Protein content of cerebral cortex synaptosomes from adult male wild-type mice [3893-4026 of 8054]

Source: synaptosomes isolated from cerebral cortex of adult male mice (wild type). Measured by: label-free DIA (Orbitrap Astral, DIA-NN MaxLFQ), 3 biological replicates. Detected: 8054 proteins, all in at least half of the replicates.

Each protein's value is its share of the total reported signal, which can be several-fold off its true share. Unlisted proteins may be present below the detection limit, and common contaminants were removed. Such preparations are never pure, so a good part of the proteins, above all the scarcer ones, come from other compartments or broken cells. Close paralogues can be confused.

3893. Rab30 [Q923S9]	13 ppm
3894. Lmf2 [Q8C3X8]	13 ppm
3895. Etnppl [Q8BWU8]	13 ppm
3896. Vamp7 [P70280]	13 ppm
3897. Agbl4 [Q09LZ8]	13 ppm
3898. Eif1 [P48024]	13 ppm
3899. Ankrd50	13 ppm
3900. Ptbp1 [P17225]	13 ppm
3901. Map2k7 [Q8CE90]	13 ppm
3902. Ulk3 [Q3U3Q1]	13 ppm
3903. Vgf [Q0VGU4]	13 ppm
3904. Cxadr [P97792]	13 ppm
3905. Lrrc4 [Q99PH1]	13 ppm
3906. Gramd1a [Q8VEF1]	13 ppm
3907. Coro6 [Q920M5]	13 ppm
3908. Kdm1a [Q6ZQ88]	13 ppm
3909. Dock5 [B2RY04]	13 ppm
3910. Dnajb12 [Q9QYI4]	13 ppm
3911. Spast [Q9QYY8]	13 ppm
3912. Mlip [Q5FW52]	13 ppm
3913. Rtkn [Q8C6B2]	13 ppm
3914. Fsd1l [Q8BYN5]	13 ppm
3915. Sypl1 [O09117]	13 ppm
3916. Irf3 [P70671]	13 ppm
3917. Pts [Q9R1Z7]	13 ppm
3918. Csnk1e [Q9JMK2]	13 ppm
3919. Desi1 [Q9CQT7]	13 ppm
3920. Anp32e [P97822]	13 ppm
3921. Nudt10/Nudt11 [P0C027]	13 ppm
3922. Cog4 [Q8R1U1]	13 ppm
3923. Rpl37 [Q9D823]	13 ppm
3924. Tstd3 [Q9D0B5]	13 ppm
3925. Commd2 [Q8BXC6]	13 ppm
3926. Ppp1r12b [Q8BG95]	13 ppm
3927. Commd9 [Q8K2Q0]	13 ppm
3928. Cdk5rap3 [Q99LM2]	13 ppm
3929. Tnpo1 [Q8BFY9]	13 ppm
3930. Trim28 [Q62318]	13 ppm
3931. Osbpl9 [A2A8Z1]	13 ppm
3932. Itch [Q8C863]	13 ppm
3933. Tbcel [Q8C5W3]	13 ppm
3934. Nrp2 [O35375]	13 ppm
3935. Trappc2l [Q9JME7]	13 ppm
3936. Ufm1 [P61961]	13 ppm
3937. Fgg [Q8VCM7]	13 ppm
3938. Ubac2 [Q8R1K1]	13 ppm
3939. Porcn [Q9JJJ7]	13 ppm
3940. Sbf2 [E9PXF8]	13 ppm
3941. Adgra1 [Q8C4G9]	13 ppm
3942. Mrps17 [Q9CQE3]	13 ppm
3943. Ttl [P38585]	13 ppm
3944. Ulk1 [O70405]	13 ppm
3945. Bcl2l1 [Q64373]	13 ppm
3946. Scn3a [A2ASI5]	13 ppm
3947. Vasp [P70460]	13 ppm
3948. Cds1 [P98191]	13 ppm
3949. Mmaa [Q8C7H1]	13 ppm
3950. Pcdhac2	13 ppm
3951. Mtpap [Q9D0D3]	13 ppm
3952. Ace [P09470]	13 ppm
3953. Lurap1 [Q9D6I9]	13 ppm
3954. Prelid3a [Q8VE85]	13 ppm
3955. Peak1 [Q69Z38]	13 ppm
3956. Ensa [P60840]	13 ppm
3957. Mtap [Q9CQ65]	13 ppm
3958. Tbcc [Q8VCN9]	13 ppm
3959. Abca2 [P41234]	13 ppm
3960. Anpep [P97449]	13 ppm
3961. Fbxo22 [Q78JE5]	13 ppm
3962. Tbc1d20 [Q9D9I4]	13 ppm
3963. Lonp2 [Q9DBN5]	13 ppm
3964. Slc16a7 [O70451]	13 ppm
3965. Fdxr [Q61578]	13 ppm
3966. Ppil1 [Q9D0W5]	13 ppm
3967. Aamdc [Q8R0P4]	13 ppm
3968. Pfas [Q5SUR0]	13 ppm
3969. Rims2 [Q9EQZ7]	13 ppm
3970. Pum1 [Q80U78]	13 ppm
3971. Gosr1 [O88630]	13 ppm
3972. Usp4 [P35123]	13 ppm
3973. Hdac2 [P70288]	13 ppm
3974. Cobl [Q5NBX1]	13 ppm
3975. Hmox1 [P14901]	13 ppm
3976. Rasgrp2 [Q9QUG9]	13 ppm
3977. Pank4 [Q80YV4]	13 ppm
3978. Dnajc7 [Q9QYI3]	13 ppm
3979. Asb6 [Q91ZU1]	13 ppm
3980. Pdlim4 [P70271]	13 ppm
3981. Itgb5 [O70309]	13 ppm
3982. Mul1 [Q8VCM5]	13 ppm
3983. Kcnd3 [Q9Z0V1]	13 ppm
3984. Mmd2 [Q8R189]	13 ppm
3985. Dazap1 [Q9JII5]	13 ppm
3986. Guf1 [Q8C3X4]	13 ppm
3987. Fnbp1l [Q8K012]	13 ppm
3988. Acbd3 [Q8BMP6]	13 ppm
3989. Lrrc75a [Q7TSF4]	13 ppm
3990. Mrps23 [Q8VE22]	13 ppm
3991. Plpp4 [Q0VBU9]	13 ppm
3992. Fam210b [Q9D8B6]	13 ppm
3993. Uckl1 [Q91YL3]	13 ppm
3994. Hdgfl3 [Q9JMG7]	13 ppm
3995. Prkra [Q9WTX2]	13 ppm
3996. Bsdc1 [Q80Y55]	12 ppm
3997. Ctsz [Q9WUU7]	12 ppm
3998. Entpd1 [P55772]	12 ppm
3999. Zdhhc5 [Q8VDZ4]	12 ppm
4000. Man2a1 [P27046]	12 ppm
4001. Ccdc6 [D3YZP9]	12 ppm
4002. Smc1a [Q9CU62]	12 ppm
4003. Spata2l [Q8BNN1]	12 ppm
4004. Fads2 [Q9Z0R9]	12 ppm
4005. Bltp1 [A2AAE1]	12 ppm
4006. Nhlrc2 [Q8BZW8]	12 ppm
4007. Rbm3 [O89086]	12 ppm
4008. Gpr89 [Q8BS95]	12 ppm
4009. Ston2 [Q8BZ60]	12 ppm
4010. Lzts3 [A2AHG0]	12 ppm
4011. Eif4a3 [Q91VC3]	12 ppm
4012. Myo9a [Q8C170]	12 ppm
4013. Ranbp6 [Q8BIV3]	12 ppm
4014. Scn3b [Q8BHK2]	12 ppm
4015. Ctbs [Q8R242]	12 ppm
4016. Insr [P15208]	12 ppm
4017. Celf4 [Q7TSY6]	12 ppm
4018. Slc35e1 [Q8CD26]	12 ppm
4019. Spred1 [Q924S8]	12 ppm
4020. Eml4 [Q3UMY5]	12 ppm
4021. Vps26c [O35075]	12 ppm
4022. Rnf170 [Q8CBG9]	12 ppm
4023. Naa10 [Q9QY36]	12 ppm
4024. Ptpn1 [P35821]	12 ppm
4025. Ctsf [Q9R013]	12 ppm
4026. Grcc10 [O35127]	12 ppm